Title: Protein abundance in human MCF-7 breast cancer cells after 2 hours in DMSO vehicle [1-372 of 1862]

MCF-7 is a luminal, oestrogen receptor-positive breast carcinoma cell line. These cells were the vehicle control in a study of how the proteasome inhibitors epoxomicin and bortezomib affect protein synthesis and the peptides presented on HLA class I molecules. The study found that the inhibitors also reduced the synthesis rates of most cellular proteins and HLA peptides. Reduced presentation after proteasome inhibition therefore cannot simply be taken as evidence that a peptide is made by the proteasome, and the proteasome's central role in generating HLA peptides may be overestimated. Cells were switched to heavy-isotope medium and held in DMSO for 2 hours. The tryptic digest of whole cells was fractionated before analysis. Pre-existing (light) and newly made (heavy) protein are counted together, so the values reflect total protein rather than new synthesis.

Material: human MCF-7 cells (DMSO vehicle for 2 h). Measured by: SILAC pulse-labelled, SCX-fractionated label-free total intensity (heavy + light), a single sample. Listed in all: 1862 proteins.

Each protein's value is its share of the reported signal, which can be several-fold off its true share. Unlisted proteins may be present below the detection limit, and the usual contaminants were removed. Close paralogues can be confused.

• KRT18, Keratin, type I cytoskeletal 18; 4.4%
• GAPDH, Glyceraldehyde-3-phosphate dehydrogenase; 4.4%
• HSP90AB1/HSP90AB3P, Heat shock protein HSP 90-beta; 2.2%
• ALDOA, Fructose-bisphosphate aldolase A; 2.1%
• PKM, Pyruvate kinase PKM; 2%
• EEF1A1/EEF1A1P5, Elongation factor 1-alpha 1; 1.9%
• TUBA1C, Tubulin alpha-1C chain; 1.8%
• TUBB4B, Tubulin beta-4B chain; 1.7%
• ENO1, Alpha-enolase; 1.4%
• TPI1, Triosephosphate isomerase; 1.4%
• EEF2, Elongation factor 2; 1.3%
• TMSB4X, Thymosin beta-4; 1.2%
• PPIA, Peptidyl-prolyl cis-trans isomerase A; 1.2%
• PGK1, Phosphoglycerate kinase 1; 1.1%
• HSPA8, Heat shock cognate 71 kDa protein; 1.1%
• LDHA, L-lactate dehydrogenase A chain; 1%
• HSPB1, Heat shock protein beta-1; 1%
• H2AC11/H2AC7/H2AJ/…, Histone H2A type 1; 0.98%
• H2BC12/H2BC5/H2BC4/…, Histone H2B type 1-K; 0.92%
• PRDX1, Peroxiredoxin-1; 0.88%
• CFL1, Cofilin-1; 0.82%
• FASN, Fatty acid synthase; 0.79%
• HSP90AA1, Heat shock protein HSP 90-alpha; 0.76%
• YWHAZ, 14-3-3 protein zeta/delta; 0.75%
• CLTC, Clathrin heavy chain 1; 0.68%
• HSPA5, Endoplasmic reticulum chaperone BiP; 0.66%
• HNRNPA1/HNRNPA1L2, Heterogeneous nuclear ribonucleoprotein A1; 0.66%
• HNRNPK, Heterogeneous nuclear ribonucleoprotein K; 0.6%
• TKT, Transketolase; 0.6%
• CRABP2, Cellular retinoic acid-binding protein 2; 0.58%
• HSPD1, 60 kDa heat shock protein, mitochondrial; 0.55%
• MIF, Macrophage migration inhibitory factor; 0.55%
• HNRNPA2B1, Heterogeneous nuclear ribonucleoproteins A2/B1; 0.54%
• CSE1L, Exportin-2; 0.54%
• CALM1, Calmodulin; 0.5%
• HSPA1A, Heat shock 70 kDa protein 1A/1B; 0.49%
• NME1, Nucleoside diphosphate kinase A; 0.48%
• TMSB10, Thymosin beta-10; 0.47%
• PRDX6, Peroxiredoxin-6; 0.44%
• PFN1, Profilin-1; 0.42%
• S100A11, Protein S100-A11; 0.42%
• NPM1, Nucleophosmin; 0.41%
• TAGLN2, Transgelin-2; 0.4%
• VCP, Transitional endoplasmic reticulum ATPase; 0.4%
• TUBB, Tubulin beta chain; 0.39%
• PTMA, Prothymosin alpha; 0.37%
• TPM4, Tropomyosin alpha-4 chain; 0.36%
• FLNA, Filamin-A; 0.36%
• ACTN4, Alpha-actinin-4; 0.34%
• MDH2, Malate dehydrogenase, mitochondrial; 0.33%
• PLEC, Plectin; 0.33%
• LGALS1, Galectin-1; 0.32%
• HNRNPA3, Heterogeneous nuclear ribonucleoprotein A3; 0.31%
• UBA1, Ubiquitin-like modifier-activating enzyme 1; 0.31%
• EIF5A/EIF5AL1, Eukaryotic translation initiation factor 5A-1; 0.3%
• RPL4, Large ribosomal subunit protein uL4; 0.3%
• RPSA, Small ribosomal subunit protein uS2; 0.3%
• LMNA, Prelamin-A/C; 0.29%
• PGAM1, Phosphoglycerate mutase 1; 0.29%
• G6PD, Glucose-6-phosphate 1-dehydrogenase; 0.29%
• RACK1, Small ribosomal subunit protein RACK1; 0.29%
• PSMA5, Proteasome subunit alpha type-5; 0.28%
• NCL, Nucleolin; 0.28%
• GPI, Glucose-6-phosphate isomerase; 0.27%
• PEBP1, Phosphatidylethanolamine-binding protein 1; 0.26%
• PRDX2, Peroxiredoxin-2; 0.26%
• EEF1D, Elongation factor 1-delta; 0.26%
• ANXA5, Annexin A5; 0.26%
• GDI2, Rab GDP dissociation inhibitor beta; 0.26%
• ATP5F1B, ATP synthase F(1) complex subunit beta, mitochondrial; 0.26%
• ASS1, Argininosuccinate synthase; 0.26%
• AHNAK, Neuroblast differentiation-associated protein AHNAK; 0.25%
• HSPA9, Stress-70 protein, mitochondrial; 0.25%
• PABPC1, Polyadenylate-binding protein 1; 0.24%
• RPS12, Small ribosomal subunit protein eS12; 0.24%
• CCT2, T-complex protein 1 subunit beta; 0.24%
• P4HB, Protein disulfide-isomerase; 0.24%
• PPIB, Peptidyl-prolyl cis-trans isomerase B; 0.24%
• ANXA2/ANXA2P2, Annexin A2; 0.23%
• SFN, 14-3-3 protein sigma; 0.23%
• PHGDH, D-3-phosphoglycerate dehydrogenase; 0.23%
• AARS1, Alanine--tRNA ligase, cytoplasmic; 0.22%
• EEF1G, Elongation factor 1-gamma; 0.22%
• TRIM28, Transcription intermediary factor 1-beta; 0.22%
• PAICS, Bifunctional phosphoribosylaminoimidazole carboxylase/phosphoribosylaminoimidazole succinocarboxamide synthetase; 0.21%
• EIF4A1, Eukaryotic initiation factor 4A-I; 0.21%
• CLIC1, Chloride intracellular channel protein 1; 0.21%
• ATIC, Bifunctional purine biosynthesis protein ATIC; 0.21%
• FBP1, Fructose-1,6-bisphosphatase 1; 0.21%
• HNRNPU, Heterogeneous nuclear ribonucleoprotein U; 0.21%
• SARS1, Serine--tRNA ligase, cytoplasmic; 0.21%
• FKBP4, Peptidyl-prolyl cis-trans isomerase FKBP4; 0.2%
• CCT5, T-complex protein 1 subunit epsilon; 0.2%
• HNRNPH1, Heterogeneous nuclear ribonucleoprotein H; 0.2%
• SOD1, Superoxide dismutase [Cu-Zn]; 0.2%
• DDX5, Probable ATP-dependent RNA helicase DDX5; 0.2%
• DBI, Acyl-CoA-binding protein; 0.2%
• PCBP1, Poly(rC)-binding protein 1; 0.19%
• TUBB8, Tubulin beta-8 chain; 0.19%
• PTBP1, Polypyrimidine tract-binding protein 1; 0.19%
• HNRNPC/HNRNPCL1, Heterogeneous nuclear ribonucleoproteins C1/C2; 0.19%
• HNRNPM, Heterogeneous nuclear ribonucleoprotein M; 0.19%
• DHX9, ATP-dependent RNA helicase A; 0.19%
• YWHAE, 14-3-3 protein epsilon; 0.18%
• YBX1, Y-box-binding protein 1; 0.17%
• RPLP2, Large ribosomal subunit protein P2; 0.17%
• SYNCRIP, Heterogeneous nuclear ribonucleoprotein Q; 0.17%
• RPS8, Small ribosomal subunit protein eS8; 0.17%
• AHCY, Adenosylhomocysteinase; 0.17%
• HNRNPD, Heterogeneous nuclear ribonucleoprotein D0; 0.16%
• LGALS3, Galectin-3; 0.16%
• XRCC6, X-ray repair cross-complementing protein 6; 0.16%
• CCT4, T-complex protein 1 subunit delta; 0.16%
• ARF1, ADP-ribosylation factor 1; 0.16%
• RBM3, RNA-binding protein 3; 0.16%
• PTGES3, Prostaglandin E synthase 3; 0.16%
• RAN, GTP-binding nuclear protein Ran; 0.16%
• RPLP0/RPLP0P6, Large ribosomal subunit protein uL10; 0.16%
• CTSD, Cathepsin D; 0.15%
• TXN, Thioredoxin; 0.15%
• RPS3, Small ribosomal subunit protein uS3; 0.15%
• RPS27A/UBC/UBB/…, Ubiquitin-ribosomal protein eS31 fusion protein; 0.15%
• HMGCS1, Hydroxymethylglutaryl-CoA synthase, cytoplasmic; 0.15%
• HSP90B1, Endoplasmin; 0.15%
• PSME1, Proteasome activator complex subunit 1; 0.15%
• RPS3A, Small ribosomal subunit protein eS1; 0.15%
• PA2G4, Proliferation-associated protein 2G4; 0.14%
• APRT, Adenine phosphoribosyltransferase; 0.14%
• COMT, Catechol O-methyltransferase; 0.14%
• RPL7A, Large ribosomal subunit protein eL8; 0.14%
• RPS7, Small ribosomal subunit protein eS7; 0.14%
• HNRNPL, Heterogeneous nuclear ribonucleoprotein L; 0.14%
• TBCA, Tubulin-specific chaperone A; 0.14%
• ATP5F1A, ATP synthase F(1) complex subunit alpha, mitochondrial; 0.14%
• CSTB, Cystatin-B; 0.14%
• STIP1, Stress-induced-phosphoprotein 1; 0.14%
• RPL3, Large ribosomal subunit protein uL3; 0.14%
• CALR, Calreticulin; 0.13%
• CACYBP, Calcyclin-binding protein; 0.13%
• PDIA6, Protein disulfide-isomerase A6; 0.13%
• ACLY, ATP-citrate synthase; 0.13%
• CCT7, T-complex protein 1 subunit eta; 0.13%
• YWHAQ, 14-3-3 protein theta; 0.13%
• CAPZA1, F-actin-capping protein subunit alpha-1; 0.13%
• NAP1L1, Nucleosome assembly protein 1-like 1; 0.13%
• AGR2, Anterior gradient protein 2 homolog; 0.13%
• CCT8, T-complex protein 1 subunit theta; 0.12%
• NME2/NME2P1, Nucleoside diphosphate kinase B; 0.12%
• RPL5, Large ribosomal subunit protein uL18; 0.12%
• RPS14, Small ribosomal subunit protein uS11; 0.12%
• PDIA3, Protein disulfide-isomerase A3; 0.12%
• CCT6A, T-complex protein 1 subunit zeta; 0.12%
• NHERF1, Na(+)/H(+) exchange regulatory cofactor NHE-RF1; 0.12%
• S100A16, Protein S100-A16; 0.12%
• CAND1, Cullin-associated NEDD8-dissociated protein 1; 0.12%
• RPS18, Small ribosomal subunit protein uS13; 0.12%
• SFPQ, Splicing factor, proline- and glutamine-rich; 0.12%
• XRCC5, X-ray repair cross-complementing protein 5; 0.12%
• HMGB1, High mobility group protein B1; 0.12%
• RPL6, Large ribosomal subunit protein eL6; 0.11%
• EPPK1, Epiplakin; 0.11%
• TCP1, T-complex protein 1 subunit alpha; 0.11%
• ILF3, Interleukin enhancer-binding factor 3; 0.11%
• EPRS1, Bifunctional glutamate/proline--tRNA ligase; 0.11%
• RPL11, Large ribosomal subunit protein uL5; 0.11%
• ANP32B, Acidic leucine-rich nuclear phosphoprotein 32 family member B; 0.11%
• NONO, Non-POU domain-containing octamer-binding protein; 0.11%
• EIF2S3/EIF2S3B, Eukaryotic translation initiation factor 2 subunit 3; 0.11%
• RPS2, Small ribosomal subunit protein uS5; 0.11%
• NACA, Nascent polypeptide-associated complex subunit alpha; 0.11%
• CCT3, T-complex protein 1 subunit gamma; 0.11%
• NUMA1, Nuclear mitotic apparatus protein 1; 0.11%
• SET, Protein SET; 0.1%
• RPL7, Large ribosomal subunit protein uL30; 0.1%
• RPS4X, Small ribosomal subunit protein eS4, X isoform; 0.1%
• RDX, Radixin; 0.1%
• YWHAB, 14-3-3 protein beta/alpha; 0.1%
• SPTAN1, Spectrin alpha chain, non-erythrocytic 1; 0.1%
• PPP1CA, Serine/threonine-protein phosphatase PP1-alpha catalytic subunit; 0.1%
• EIF3B, Eukaryotic translation initiation factor 3 subunit B; 0.099%
• TUBA1B, Tubulin alpha-1B chain; 0.098%
• HSPA4, Heat shock 70 kDa protein 4; 0.098%
• PPP2R1A, Serine/threonine-protein phosphatase 2A 65 kDa regulatory subunit A alpha isoform; 0.097%
• ABRACL, Costars family protein ABRACL; 0.097%
• IQGAP1, Ras GTPase-activating-like protein IQGAP1; 0.097%
• GOT2, Aspartate aminotransferase, mitochondrial; 0.097%
• MTHFD1, C-1-tetrahydrofolate synthase, cytoplasmic; 0.097%
• NAE1, NEDD8-activating enzyme E1 regulatory subunit; 0.096%
• PCBP2, Poly(rC)-binding protein 2; 0.096%
• COPG1, Coatomer subunit gamma-1; 0.095%
• MYL6, Myosin light polypeptide 6; 0.095%
• ARHGDIA, Rho GDP-dissociation inhibitor 1; 0.094%
• EEF1B2, Elongation factor 1-beta; 0.094%
• RPS5, Small ribosomal subunit protein uS7; 0.093%
• MATR3, Matrin-3; 0.093%
• KPNB1, Importin subunit beta-1; 0.093%
• PSMD6, 26S proteasome non-ATPase regulatory subunit 6; 0.093%
• PARK7, Parkinson disease protein 7; 0.092%
• CAP1, Adenylyl cyclase-associated protein 1; 0.091%
• BLVRB, Flavin reductase (NADPH); 0.091%
• RPL18, Large ribosomal subunit protein eL18; 0.09%
• COPB1, Coatomer subunit beta; 0.089%
• TPT1, Translationally-controlled tumor protein; 0.088%
• RPS28, Small ribosomal subunit protein eS28; 0.088%
• PSMD2, 26S proteasome non-ATPase regulatory subunit 2; 0.088%
• DYNC1H1, Cytoplasmic dynein 1 heavy chain 1; 0.086%
• MCM6, DNA replication licensing factor MCM6; 0.085%
• EZR, Ezrin; 0.085%
• PDIA4, Protein disulfide-isomerase A4; 0.085%
• RPS19, Small ribosomal subunit protein eS19; 0.084%
• PSME2, Proteasome activator complex subunit 2; 0.084%
• RNH1, Ribonuclease inhibitor; 0.084%
• PGD, 6-phosphogluconate dehydrogenase, decarboxylating; 0.083%
• FLNB, Filamin-B; 0.083%
• ACAT2, Acetyl-CoA acetyltransferase, cytosolic; 0.082%
• MDH1, Malate dehydrogenase, cytoplasmic; 0.082%
• RBM39, RNA-binding protein 39; 0.081%
• GANAB, Neutral alpha-glucosidase AB; 0.08%
• RPL23, Large ribosomal subunit protein uL14; 0.079%
• ADI1, Acireductone dioxygenase; 0.079%
• GARS1, Glycine--tRNA ligase; 0.079%
• ERP29, Endoplasmic reticulum resident protein 29; 0.079%
• RBMX/RBMXL1, RNA-binding motif protein, X chromosome; 0.079%
• EEF1A2, Elongation factor 1-alpha 2; 0.078%
• RBBP7, Histone-binding protein RBBP7; 0.078%
• RPS16, Small ribosomal subunit protein uS9; 0.077%
• PRMT1, Protein arginine N-methyltransferase 1; 0.077%
• SRSF3, Serine/arginine-rich splicing factor 3; 0.077%
• PNP, Purine nucleoside phosphorylase; 0.076%
• NANS, N-acetylneuraminate-9-phosphate synthase; 0.076%
• EIF2S1, Eukaryotic translation initiation factor 2 subunit 1; 0.076%
• BANF1, Barrier-to-autointegration factor; 0.075%
• RPLP1, Large ribosomal subunit protein P1; 0.075%
• PPA1, Inorganic pyrophosphatase; 0.075%
• STMN1, Stathmin; 0.075%
• HNRNPR, Heterogeneous nuclear ribonucleoprotein R; 0.075%
• SRSF2, Serine/arginine-rich splicing factor 2; 0.074%
• CAT, Catalase; 0.074%
• TPD52L2, Tumor protein D54; 0.073%
• DDB1, DNA damage-binding protein 1; 0.073%
• RPS21, Small ribosomal subunit protein eS21; 0.072%
• STARD10, START domain-containing protein 10; 0.072%
• DDT/DDTL, D-dopachrome decarboxylase; 0.072%
• IMPDH2, Inosine-5'-monophosphate dehydrogenase 2; 0.072%
• NQO1, NAD(P)H dehydrogenase [quinone] 1; 0.071%
• LMNB1, Lamin-B1; 0.071%
• TPM3, Tropomyosin alpha-3 chain; 0.071%
• SNRPD2, Small nuclear ribonucleoprotein Sm D2; 0.071%
• RPL8, Large ribosomal subunit protein uL2; 0.071%
• CDC37, Hsp90 co-chaperone Cdc37; 0.071%
• RPL23A, Large ribosomal subunit protein uL23; 0.071%
• DARS1, Aspartate--tRNA ligase, cytoplasmic; 0.07%
• RPL12, Large ribosomal subunit protein uL11; 0.07%
• GLO1, Lactoylglutathione lyase; 0.07%
• RPL30, Large ribosomal subunit protein eL30; 0.07%
• ASNS, Asparagine synthetase [glutamine-hydrolyzing]; 0.07%
• HDGF, Hepatoma-derived growth factor; 0.069%
• PRKCSH, Glucosidase 2 subunit beta; 0.069%
• PCNA, Proliferating cell nuclear antigen; 0.069%
• DPP3, Dipeptidyl peptidase 3; 0.069%
• ACTR3, Actin-related protein 3; 0.069%
• UBE2L3, Ubiquitin-conjugating enzyme E2 L3; 0.069%
• NPEPPS, Puromycin-sensitive aminopeptidase; 0.068%
• PRPF19, Pre-mRNA-processing factor 19; 0.068%
• WARS1, Tryptophan--tRNA ligase, cytoplasmic; 0.068%
• ACTN1, Alpha-actinin-1; 0.068%
• SH3BGRL, Adapter SH3BGRL; 0.068%
• DDX3X/DDX3Y, ATP-dependent RNA helicase DDX3X; 0.067%
• PSMB5, Proteasome subunit beta type-5; 0.067%
• COPA, Coatomer subunit alpha; 0.066%
• PSMA2, Proteasome subunit alpha type-2; 0.066%
• PSMA7, Proteasome subunit alpha type-7; 0.065%
• SERBP1, SERPINE1 mRNA-binding protein 1; 0.065%
• SLC3A2, Amino acid transporter heavy chain SLC3A2; 0.065%
• RPS23, Small ribosomal subunit protein uS12; 0.065%
• TALDO1, Transaldolase; 0.065%
• MTPN, Myotrophin; 0.065%
• RPL10/RPL10L, Large ribosomal subunit protein uL16; 0.065%
• RCC2, Protein RCC2; 0.064%
• PRDX5, Peroxiredoxin-5, mitochondrial; 0.064%
• RANBP1, Ran-specific GTPase-activating protein; 0.063%
• YWHAG, 14-3-3 protein gamma; 0.063%
• DPY30, Protein dpy-30 homolog; 0.063%
• DDX39B, Spliceosome RNA helicase DDX39B; 0.062%
• H4C1, Histone H4; 0.062%
• C1QBP, Complement component 1 Q subcomponent-binding protein, mitochondrial; 0.062%
• SEC13, Protein SEC13 homolog; 0.062%
• HPRT1, Hypoxanthine-guanine phosphoribosyltransferase; 0.062%
• SNRPD1, Small nuclear ribonucleoprotein Sm D1; 0.062%
• RPS20, Small ribosomal subunit protein uS10; 0.062%
• ARPC2, Actin-related protein 2/3 complex subunit 2; 0.061%
• SYNE2, Nesprin-2; 0.061%
• RPL9, Large ribosomal subunit protein uL6; 0.061%
• GGCT, Gamma-glutamylcyclotransferase; 0.061%
• RPL13, Large ribosomal subunit protein eL13; 0.061%
• CTTN, Src substrate cortactin; 0.061%
• UBE2N/UBE2NL, Ubiquitin-conjugating enzyme E2 N; 0.06%
• SSB, Lupus La protein; 0.06%
• ILF2, Interleukin enhancer-binding factor 2; 0.06%
• GSTO1, Glutathione S-transferase omega-1; 0.059%
• ESD, S-formylglutathione hydrolase; 0.059%
• OTUB1, Ubiquitin thioesterase OTUB1; 0.059%
• ADK, Adenosine kinase; 0.059%
• OLA1, Obg-like ATPase 1; 0.059%
• RPS17, Small ribosomal subunit protein eS17; 0.058%
• FARSB, Phenylalanine--tRNA ligase beta subunit; 0.058%
• RPS10/RPS10P5, Small ribosomal subunit protein eS10; 0.058%
• PSMC6, 26S proteasome regulatory subunit 10B; 0.058%
• GOT1, Aspartate aminotransferase, cytoplasmic; 0.058%
• HSPE1, 10 kDa heat shock protein, mitochondrial; 0.058%
• RPL17, Large ribosomal subunit protein uL22; 0.058%
• COPB2, Coatomer subunit beta'; 0.058%
• EIF4B, Eukaryotic translation initiation factor 4B; 0.057%
• DDX6, Probable ATP-dependent RNA helicase DDX6; 0.057%
• PRKDC, DNA-dependent protein kinase catalytic subunit; 0.057%
• THUMPD1, THUMP domain-containing protein 1; 0.056%
• IGF2R, Cation-independent mannose-6-phosphate receptor; 0.056%
• RPS6, Small ribosomal subunit protein eS6; 0.056%
• HNRNPDL, Heterogeneous nuclear ribonucleoprotein D-like; 0.056%
• PFKL, ATP-dependent 6-phosphofructokinase, liver type; 0.056%
• HYOU1, Hypoxia up-regulated protein 1; 0.056%
• RPL21, Large ribosomal subunit protein eL21; 0.055%
• DDX1, ATP-dependent RNA helicase DDX1; 0.055%
• CAPZB, F-actin-capping protein subunit beta; 0.054%
• IPO4, Importin-4; 0.054%
• EIF4G1, Eukaryotic translation initiation factor 4 gamma 1; 0.054%
• EIF3G, Eukaryotic translation initiation factor 3 subunit G; 0.054%
• RPL22, Large ribosomal subunit protein eL22; 0.054%
• ERH, Enhancer of rudimentary homolog; 0.054%
• YWHAH, 14-3-3 protein eta; 0.053%
• RPL19, Large ribosomal subunit protein eL19; 0.053%
• SNRPD3, Small nuclear ribonucleoprotein Sm D3; 0.053%
• RPL10A, Large ribosomal subunit protein uL1; 0.052%
• GFPT1, Glutamine--fructose-6-phosphate aminotransferase [isomerizing] 1; 0.052%
• MT2A, Metallothionein-2; 0.052%
• RPS27, Small ribosomal subunit protein eS27; 0.052%
• SND1, Staphylococcal nuclease domain-containing protein 1; 0.052%
• UBE2V1, Ubiquitin-conjugating enzyme E2 variant 1; 0.052%
• HDLBP, Vigilin; 0.051%
• SF3B3, Splicing factor 3B subunit 3; 0.051%
• RUVBL1, RuvB-like 1; 0.051%
• IDH1, Isocitrate dehydrogenase [NADP] cytoplasmic; 0.051%
• RPS15A, Small ribosomal subunit protein uS8; 0.051%
• GLRX3, Glutaredoxin-3; 0.051%
• S100A10, Protein S100-A10; 0.05%
• SYAP1, Synapse-associated protein 1; 0.05%
• IARS1, Isoleucine--tRNA ligase, cytoplasmic; 0.05%
• DSP, Desmoplakin; 0.05%
• RARS1, Arginine--tRNA ligase, cytoplasmic; 0.05%
• IDI1, Isopentenyl-diphosphate Delta-isomerase 1; 0.05%
• PSMA6, Proteasome subunit alpha type-6; 0.05%
• SF3B1, Splicing factor 3B subunit 1; 0.05%
• RPL27A, Large ribosomal subunit protein uL15; 0.05%
• EIF4A3, Eukaryotic initiation factor 4A-III; 0.049%
• RPS11, Small ribosomal subunit protein uS17; 0.049%
• SELENBP1, Methanethiol oxidase; 0.048%
• PSMB3, Proteasome subunit beta type-3; 0.048%
• RPL32, Large ribosomal subunit protein eL32; 0.047%
• MCM4, DNA replication licensing factor MCM4; 0.047%
• KARS1, Lysine--tRNA ligase; 0.047%
• FUS, RNA-binding protein FUS; 0.047%
• EIF3F, Eukaryotic translation initiation factor 3 subunit F; 0.047%
• CPNE3, Copine-3; 0.047%
• RRM2, Ribonucleoside-diphosphate reductase subunit M2; 0.047%
• CLIC4, Chloride intracellular channel protein 4; 0.047%
• ADIRF, Adipogenesis regulatory factor; 0.047%
• RPS25, Small ribosomal subunit protein eS25; 0.046%
• EIF1, Eukaryotic translation initiation factor 1; 0.046%
• ERP44, Endoplasmic reticulum resident protein 44; 0.046%
• ANXA4, Annexin A4; 0.046%
• EIF1AX/EIF1AY, Eukaryotic translation initiation factor 1A, X-chromosomal; 0.046%
• RPL27, Large ribosomal subunit protein eL27; 0.045%

Glycolytic enzymes (GAPDH, aldolase A, pyruvate kinase, enolase, triosephosphate isomerase), chaperones of the HSP90 and HSP70 families, tubulins and elongation factors make up much of the top of the list, as expected for a cultured cancer cell. Keratin 18 ranks first, level with GAPDH, in line with the simple-epithelial origin of MCF-7, and cellular retinoic acid-binding protein 2 is also among the abundant proteins. Values are each protein's share of the total measured intensity, not absolute amounts.